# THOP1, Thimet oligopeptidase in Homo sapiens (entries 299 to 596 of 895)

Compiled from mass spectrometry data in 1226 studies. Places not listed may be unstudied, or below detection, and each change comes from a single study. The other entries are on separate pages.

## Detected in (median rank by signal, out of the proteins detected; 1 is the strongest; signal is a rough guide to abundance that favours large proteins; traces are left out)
- DU145 cells: #1500 of 6200 (2 studies)
- iPSC-derived neural stem cells (Homo sapiens with Dengue virus): #730 of 1500 (1 study)
- mature monocyte-derived dendritic cells: #1200 of 3800 (1 study)
- UT-7 cells: #1500 of 5900 (1 study)
- bone marrow plasma cells: #1300 of 4900 (2 studies, 760 to 1900)
- LS174T cells: #1300 of 4700 (2 studies, 930 to 1700)
- C3A cells: #1100 of 3400 (1 study)
- PL45 cells: #950 of 2500 (1 study)
- brain microvascular endothelial cells: #1300 of 4900 (5 studies, 1200 to 1500)
- dental pulp stem cells: #1300 of 4400 (1 study)
- liver spheroids: #1500 of 5900 (1 study)
- H1944 cells: #1000 of 2700 (1 study)
- dermal lymphatic endothelial cells: #1300 of 4600 (1 study)
- RERF-LC-KJ cells: #1100 of 3300 (1 study)
- MOLM-13 cells: #1400 of 4800 (4 studies, 630 to 2100)
- BT40 cells: #1300 of 4600 (1 study)
- 143B cells: #1300 of 4500 (1 study)
- HPB-ALL cells: #1100 of 3200 (1 study)
- valve interstitial cells: #1700 of 7600 (1 study)
- KARPAS-45 cells: #1100 of 3400 (1 study)
- LM3 cells: #1400 of 5300 (1 study)
- bone marrow reticulocytes: #820 of 1700 (1 study)
- prostate cancer cells: #1800 of 8400 (2 studies, 1500 to 2000)
- pancreatic cancer cells: #1600 of 6300 (3 studies, 580 to 2400)
- NCI-H292 cells: #880 of 2000 (1 study)
- HEK293 Flp-In cells: #1800 of 8400 (1 study)
- SK-OV-3 cells: #1300 of 4400 (4 studies, 780 to 1600)
- peripheral blood leukemia cells: #1500 of 5600 (3 studies, 1400 to 1700)
- KMS-34 cells: #1400 of 4700 (1 study)
- gastric cancer cell lines: #1700 of 7500 (1 study)
- SK-N-BE(2)-C cells: #1400 of 4700 (1 study)
- pericytes (Homo sapiens with Human immunodeficiency virus 1 with Severe acute respiratory syndrome coronavirus 2): #1600 of 6500 (1 study)
- H1688 cells: #940 of 2200 (1 study)
- Hs 766T cells: #990 of 2400 (2 studies, 880 to 1100)
- lung: #1500 of 5800 (5 studies, 1500 to 3800)
- SK-MEL-147 cells: #1800 of 8000 (1 study)
- THP-1 macrophages: #1400 of 4800 (8 studies, middle half 1100 to 1400)
- H4 cells: #1400 of 5100 (1 study)
- pericytes (Homo sapiens with Severe acute respiratory syndrome coronavirus 2): #1600 of 6500 (1 study)
- AC16 cells: #1600 of 6500 (2 studies, 1600 to 1700)
- Flp-In 293 cells: #1800 of 7700 (1 study)
- embryonic stem cells: #1700 of 7200 (5 studies, 700 to 2100)
- double-positive cells: #1500 of 5800 (1 study)
- thyroid: #900 of 1900 (1 study)
- glioblastoma cells: #1600 of 6400 (5 studies, 620 to 2600)
- N/TERT keratinocytes: #1400 of 4700 (1 study)
- urothelial tumoroids: #1300 of 3800 (1 study)
- BT-20 cells: #1600 of 6000 (2 studies, 1300 to 1900)
- UPMM2 cells: #1100 of 3000 (1 study)
- cultured breast cell line: #1700 of 6900 (1 study)
- glioblastoma stem cells: #1200 of 3400 (1 study)
- ALL-SIL cells: #1200 of 3300 (1 study)
- mobilized peripheral blood CD34+ cells: #1900 of 8300 (1 study)
- SGBS preadipocytes: #1100 of 2600 (1 study)
- MelJuSo cells: #1500 of 5000 (2 studies, 1200 to 1800)
- ARPE-19 cells: #1700 of 6600 (2 studies, 1100 to 2200)
- HT-1080 cells: #1500 of 5000 (5 studies, 620 to 1600)
- SiHa cells: #780 of 1400 (1 study)
- NB4 cells: #1500 of 4900 (2 studies, 1100 to 1800)
- A375 cells: #1600 of 6000 (13 studies, middle half 1400 to 2000)
- neuroblastoma cells: #1100 of 2700 (2 studies, 840 to 1300)
- MOLT-16 cells: #1200 of 3400 (1 study)
- BT-474 cells: #1600 of 5800 (4 studies, 470 to 2300)
- CD8+ T cells: #1100 of 2800 (2 studies, 790 to 1400)
- MCF10A cells: #1400 of 4500 (10 studies, middle half 860 to 1700)
- Flp-In T-REx 293 cells: #1900 of 8300 (1 study)
- monocyte-derived mature dendritic cells (Homo sapiens with Human alphaherpesvirus 1): #1300 of 3900 (1 study)
- synovial membrane: #1800 of 7000 (1 study)
- LOUCY cells: #1300 of 3600 (1 study)
- DKFZ-BT40 cells: #1600 of 5600 (1 study)
- Huh7 cells (Homo sapiens with MERS coronavirus): #1800 of 6900 (1 study)
- LX-2 cells: #1800 of 7300 (2 studies, 1400 to 2300)
- ACHN cells: #1200 of 3400 (1 study)
- LPS141 cells: #1700 of 6600 (1 study)
- cholangiocytes: #1800 of 7500 (1 study)
- neural progenitor cells: #1800 of 7300 (3 studies, 1500 to 2500)
- RCC4 cells: #1700 of 6300 (1 study)
- patient-derived tumoroids: #1700 of 6600 (1 study)
- neurons: #1600 of 5800 (1 study)
- HEK293A cells: #1400 of 4400 (1 study)
- RT-112 cells: #1100 of 2600 (2 studies, 980 to 1200)
- peripheral blood mononuclear cells: #1700 of 6100 (4 studies, 830 to 3100)
- KM12 cells: #1600 of 5500 (2 studies, 540 to 2600)
- A549 cells (Homo sapiens with Influenza A virus): #1800 of 7100 (4 studies, 1300 to 2300)
- SNU-387 cells: #1700 of 6300 (2 studies, 1600 to 1900)
- A431 cells: #1700 of 6200 (4 studies, 1500 to 2700)
- Caki-2 cells: #1200 of 3300 (1 study)
- patient-derived glioblastoma cells: #1400 of 4100 (1 study)
- 2102Ep cells: #1200 of 3200 (1 study)
- primary hepatocytes: #1600 of 5400 (2 studies, 1600 to 1700)
- H441 cells: #1900 of 7700 (2 studies, 1600 to 2300)
- breast cell lines: #1100 of 2300 (1 study)
- PEER cells: #1300 of 3400 (1 study)
- myoblasts: #1100 of 2700 (2 studies, 910 to 1400)
- Calu-3 cells (Homo sapiens with Severe acute respiratory syndrome coronavirus 2): #1900 of 7400 (4 studies, 1100 to 2800)
- HSB-2 cells: #1300 of 3300 (1 study)
- leukemic stem/progenitor cells: #2000 of 7800 (1 study)
- BJ fibroblasts: #1100 of 2500 (1 study)
- meibomian gland carcinoma cells: #1400 of 3800 (1 study)
- brain endothelial cells: #2100 of 8500 (1 study)
- Caki-1 cells: #1200 of 2800 (2 studies, 1100 to 1300)
- triple-negative breast cancer cells: #1100 of 2300 (1 study)
- coronary artery endothelial cells: #1500 of 4700 (3 studies, 1400 to 2200)
- HPAC cells: #1100 of 2400 (3 studies, 900 to 1300)
- MNT-1 cells: #1700 of 5800 (2 studies, 1600 to 1800)
- thymus: #1200 of 3100 (1 study)
- aortic endothelial cells: #1800 of 6100 (2 studies, 1400 to 2200)
- A375R cells: #1700 of 5600 (1 study)
- A549 cells (Homo sapiens with Severe acute respiratory syndrome coronavirus 2): #1400 of 4100 (4 studies, 790 to 2100)
- low-grade serous ovarian carcinoma cell lines: #1700 of 5500 (1 study)
- THP-1 cells (Homo sapiens with Mycobacterium marinum): #1200 of 3100 (1 study)
- Huh-7 Lunet cells: #1200 of 2700 (1 study)
- epithelial cells: #1200 of 2900 (1 study)
- HepG2 cells: #1700 of 5800 (21 studies, middle half 1100 to 1900)
- BLM cells: #2000 of 7700 (1 study)
- naive T cells: #1700 of 5400 (1 study)
- neural stem cell spheroids: #1200 of 2600 (1 study)
- OE19 cells: #1300 of 3200 (1 study)
- bone marrow stromal stem cells: #1400 of 3700 (1 study)
- pluripotent stem cell-derived neurons: #1500 of 4100 (1 study)
- AML blasts: #1700 of 5800 (2 studies, 1600 to 1900)
- placenta: #1000 of 2100 (2 studies, 710 to 1400)
- microglia: #2000 of 7200 (1 study)
- pleura: #1700 of 5500 (1 study)
- midbrain organoids: #1500 of 4400 (2 studies, 1300 to 1700)
- SK-N-SH cells (Homo sapiens with Japanese encephalitis virus): #1300 of 3200 (1 study)
- IGROV1 cells: #1700 of 5200 (1 study)
- HLE-B3 cells: #1600 of 4600 (1 study)
- MCF-7 cells: #1600 of 4800 (28 studies, middle half 1500 to 1900)
- intestinal epithelial cell monolayers: #1700 of 5500 (1 study)
- SK-MEL-239 cells: #1600 of 4700 (1 study)
- myoblasts (Homo sapiens with Zika virus): #1300 of 3300 (1 study)
- brain: #1600 of 4900 (4 studies, 840 to 2200)
- monocyte-derived mature dendritic cells: #1500 of 3900 (1 study)
- CD4+ T cells: #1700 of 5200 (4 studies, 1200 to 4800)
- enteroids: #1900 of 6300 (1 study)
- iPS cells: #2000 of 7100 (2 studies, 1800 to 2200)
- AMO-1 cells: #1500 of 3900 (2 studies, 930 to 2000)
- OKF6/TERT1 cells: #1500 of 4100 (1 study)
- T cells: #1500 of 3900 (6 studies, 680 to 1900)
- MEG-01 cells: #2000 of 7300 (2 studies, 1900 to 2100)
- iPSC-derived cardiac cells: #2000 of 6800 (1 study)
- cerebral organoids: #1800 of 5700 (8 studies, middle half 1500 to 2000)
- QBI-293 cells: #2000 of 7000 (1 study)
- DKFZ-BT66 cells: #1800 of 5700 (1 study)
- synovial fibroblasts: #1800 of 6000 (1 study)
- hippocampal graft (Homo sapiens with Mus musculus): #2100 of 7600 (1 study)
- C-33 A cells: #880 of 1400 (1 study)
- coronary artery smooth muscle cells: #1400 of 3600 (2 studies)
- peripheral blood AML blasts: #1800 of 5500 (1 study)
- umbilical vein endothelial cells: #1700 of 5400 (5 studies, 1000 to 2800)
- Panc-1 cells: #1800 of 5900 (7 studies, 900 to 2500)
- PC-3 cells: #1800 of 5800 (10 studies, middle half 1100 to 2000)
- fibroblasts: #2000 of 6800 (5 studies, 820 to 3100)
- lung endothelial cells: #2200 of 8500 (1 study)
- liver: #1700 of 4800 (18 studies, middle half 1300 to 2200)
- KM12C cells: #2000 of 6800 (1 study)
- breast tumor: #1500 of 4100 (5 studies, 1300 to 2200)
- AML cells: #1800 of 5800 (4 studies, 780 to 3000)
- LP-1 cells: #2200 of 8100 (1 study)
- cerebral cortex: #1800 of 5500 (4 studies, 1600 to 2100)
- A549-ACE2 cells (Homo sapiens with Severe acute respiratory syndrome-related coronavirus): #1800 of 5700 (1 study)
- SK-N-SH cells (Homo sapiens with West Nile virus): #1400 of 3200 (1 study)
- OVCAR-8 cells: #1900 of 6300 (2 studies, 1500 to 2400)
- astrocytes (Homo sapiens with Severe acute respiratory syndrome coronavirus 2): #1800 of 5600 (1 study)
- trophectoderm stem cells: #1300 of 3000 (1 study)
- iPSC-derived endothelial cells: #2000 of 6700 (1 study)
- ReN-derived astrocytes: #1200 of 2300 (1 study)
- OCI cells: #1300 of 2900 (1 study)
- kidney endothelial cells: #2300 of 8500 (1 study)
- acute myeloid leukemia cells: #1600 of 4300 (1 study)
- T47D cells: #1800 of 5600 (5 studies, 560 to 2500)
- medulla oblongata: #1300 of 2900 (1 study)
- CD34+ bone marrow cells: #1600 of 4100 (1 study)
- astrocytes (Homo sapiens with Human immunodeficiency virus 1 with Severe acute respiratory syndrome coronavirus 2): #1800 of 5600 (1 study)
- MKN cells: #1200 of 2200 (1 study)
- iPSC-derived cardiomyocytes: #1700 of 4600 (8 studies, middle half 1400 to 2500)
- SET-2 cells: #1900 of 5900 (1 study)
- right atrium: #1800 of 5200 (2 studies, 1400 to 2200)
- colon organoids: #1400 of 3300 (3 studies, 950 to 2500)
- memory T cells: #1800 of 5500 (1 study)
- oocytes: #1100 of 1900 (1 study)
- HMEC-1 cells: #1400 of 3300 (1 study)
- nasal epithelium ALI culture: #1600 of 4300 (1 study)
- TT cells: #2300 of 8100 (1 study)
- cartilage chondrocytes: #1400 of 3100 (1 study)
- bone marrow leukemic blasts: #1200 of 2200 (1 study)
- OE33 cells: #1700 of 4600 (2 studies, 1400 to 2100)
- liver endothelial cells: #2300 of 8400 (1 study)
- nasal epithelium ALI culture (Homo sapiens with Severe acute respiratory syndrome coronavirus 2): #1700 of 4300 (1 study)
- diffuse intrinsic pontine glioma cells: #1300 of 2600 (1 study)
- skin fibroblasts: #1600 of 4100 (9 studies, middle half 1400 to 2300)
- NCI-H2030 cells: #1900 of 5600 (2 studies, 1800 to 2000)
- pancreatic stroma: #1900 of 5300 (1 study)
- U2OS cells: #1800 of 5200 (18 studies, middle half 1300 to 2100)
- blood outgrowth endothelial cells: #2300 of 8300 (1 study)
- SK-N-SH cells: #1500 of 3300 (1 study)
- induced neurons: #2000 of 5900 (5 studies, 1700 to 2500)
- hepatocyte spheroids: #1400 of 3200 (3 studies, 1300 to 2000)
- heart left ventricle: #2100 of 6800 (2 studies, 1500 to 2700)
- A1847 cells: #1700 of 4400 (1 study)
- C-28/I2 cells: #1600 of 3800 (1 study)
- HPAF-II cells: #1300 of 2700 (3 studies, 1000 to 1500)
- gingival crevicular fluid (Homo sapiens with microbial community): #1300 of 2500 (1 study)
- cerebellar cortex: #1000 of 1500 (1 study)
- stem cell-derived cardiomyocyte aggregates: #1600 of 4000 (1 study)
- bone marrow mesenchymal stromal cells: #2000 of 5800 (1 study)
- VM-Cub-1 cells: #1300 of 2400 (1 study)
- iPSC-derived cardiomyocyte differentiation culture: #1700 of 4400 (1 study)
- iPSC-derived macrophages: #1800 of 4500 (4 studies, 750 to 3400)
- MDA-MB-435 cells: #1200 of 2000 (1 study)
- HCT-15 cells: #2000 of 5900 (2 studies, 1200 to 2800)
- substantia nigra: #1900 of 5000 (2 studies, 1800 to 1900)
- lung adenocarcinoma cells: #2200 of 7100 (2 studies, 1500 to 2900)
- chronic lymphocytic leukemia cells: #1600 of 3800 (3 studies, 870 to 1700)
- iPSC-derived midbrain progenitor cells: #2200 of 6700 (1 study)
- Burkitt lymphoma tumor: #1800 of 4900 (1 study)
- iPSC-derived dopaminergic neurons: #2500 of 8800 (1 study)
- KGN cells: #1700 of 4100 (3 studies, 1500 to 2400)
- liver metastasis: #2200 of 7000 (1 study)
- dermal fibroblasts: #2000 of 5700 (9 studies, middle half 1500 to 2700)
- bronchial epithelial cells: #1800 of 4600 (2 studies, 1300 to 2300)
- SCaBER cells: #2000 of 5400 (1 study)
- pancreatic islets: #2000 of 5800 (2 studies, 1500 to 2600)
- H226 cells: #1500 of 3100 (1 study)
- pluripotent stem cells: #2000 of 5600 (1 study)
- CHP-212 cells: #1200 of 1900 (1 study)
- cultured adipocytes: #2100 of 6000 (1 study)
- frontal cortex: #1700 of 3900 (4 studies, 1500 to 2400)
- astrocytes: #1700 of 4000 (3 studies, 780 to 1800)
- hepatocytes: #1600 of 3500 (7 studies, 1300 to 2900)
- internal thoracic artery endothelial cells: #1500 of 3000 (1 study)
- CD4+ CAR-T cells: #2000 of 5100 (1 study)
- UMRC-2 cells: #1400 of 2400 (1 study)
- pancreatic β-like cell spheroids: #1300 of 2400 (1 study)
- skin tumor: #2200 of 6500 (1 study)
- OVSAHO cells: #2000 of 5000 (1 study)
- dentate gyrus: #1900 of 4900 (1 study)
- colorectal tumor: #2000 of 5100 (4 studies, 1900 to 2900)
- skin organoid epidermis: #2300 of 7100 (1 study)
- cardiac endothelial cells: #2600 of 8400 (1 study)
- VL-17A cells: #2200 of 6100 (1 study)
- left atrium: #2000 of 5300 (1 study)
- articular chondrocytes: #2400 of 7200 (1 study)
- Calu-3 cells: #2400 of 7400 (2 studies, 2000 to 2900)
- WM-266-4 cells: #1400 of 2500 (1 study)
- pancreatic tumor: #2600 of 8200 (2 studies, 2200 to 2900)
- olfactory neuroepithelial cells: #1500 of 2900 (1 study)
- monocyte-derived mature dendritic cells (Homo sapiens with Human alphaherpesvirus 2): #1800 of 3900 (1 study)
- colon: #1900 of 4400 (5 studies, 1200 to 2700)
- granulosa cells: #1900 of 4600 (3 studies, 1900 to 2400)
- LGG275 astrocytoma cells: #2100 of 5300 (1 study)
- limbal epithelial stem cells: #1800 of 4100 (1 study)
- keratinocytes: #1800 of 4100 (6 studies, 1200 to 2100)
- SK-BR-3 cells: #2100 of 5600 (3 studies, 2000 to 3300)
- H292 cells: #1200 of 1700 (1 study)
- CD8+ T cell clones: #1500 of 2800 (1 study)
- HD-MB03 cells: #1900 of 4300 (2 studies, 1700 to 2100)
- air-liquid interface bronchial epithelial cultures (Homo sapiens with Rhinovirus C): #1300 of 1900 (1 study)
- lung tumor: #2000 of 4700 (5 studies, 1800 to 2600)
- OMM2.5 cells: #1700 of 3400 (1 study)
- neuroepithelial stem cells: #1600 of 3200 (1 study)
- liver sinusoidal endothelial cells: #2400 of 6800 (1 study)
- activated CD4+ T cells: #1700 of 3400 (1 study)
- hTERT-BJ-5ta fibroblasts: #1400 of 2300 (1 study)
- HFF-1 cells (Homo sapiens with Monkeypox virus): #1600 of 3000 (1 study)
- neural stem cells: #2700 of 8400 (2 studies, 2600 to 2800)
- NCI-H23 cells: #2200 of 5400 (2 studies, 1300 to 3000)
- bronchoalveolar lavage fluid: #1300 of 1800 (1 study)
- dorsolateral prefrontal cortex: #1600 of 2800 (1 study)
- mature monocyte-derived dendritic cells (Homo sapiens with human herpesvirus 2): #1800 of 3800 (1 study)
- regulatory T cells: #1600 of 3100 (1 study)
- PNT1A cells: #2100 of 5300 (1 study)
- iPSC-derived podocytes: #1700 of 3400 (1 study)
- CD3+ T cells: #1600 of 3100 (1 study)
- BE(2)-C cells: #2200 of 5400 (2 studies, 2000 to 2300)
- ChiPS4 cells: #1800 of 3900 (1 study)
- cerebellum: #1800 of 3700 (5 studies, 900 to 2500)
- LNCaP-abl cells: #1300 of 1900 (1 study)
- CFPAC-1 cells: #1400 of 2300 (1 study)
- monocyte-derived macrophages: #2300 of 5800 (5 studies, 610 to 3000)
- iPSC-derived cortical neurons: #2200 of 5500 (2 studies, 1100 to 3300)
- endothelial colony forming cells: #2700 of 8300 (1 study)
- white matter: #1800 of 3600 (3 studies, 1300 to 1900)
- low-density neutrophils: #1700 of 3200 (1 study)
- ACH-3P cells: #1500 of 2600 (1 study)
- CHLA-266 cells: #1600 of 2700 (1 study)
- monocytes: #1900 of 3900 (1 study)
- HEK293T cells (Homo sapiens with Severe acute respiratory syndrome coronavirus 2): #2200 of 5200 (1 study)
- conventional CD4+ T cells: #1700 of 3000 (1 study)
- A549 cells (Homo sapiens with Human adenovirus C serotype 5): #2300 of 5600 (1 study)
- bone marrow mesenchymal progenitor cells: #1800 of 3500 (1 study)
- OV231 cells: #2600 of 7200 (1 study)
- kidney tubulointerstitium: #2500 of 6800 (1 study)
- frontal lobe: #1700 of 3000 (1 study)
- RMG-1 cells: #1500 of 2500 (1 study)
- kidney organoids: #1800 of 3500 (1 study)
- jejunal enteroids: #2500 of 6700 (1 study)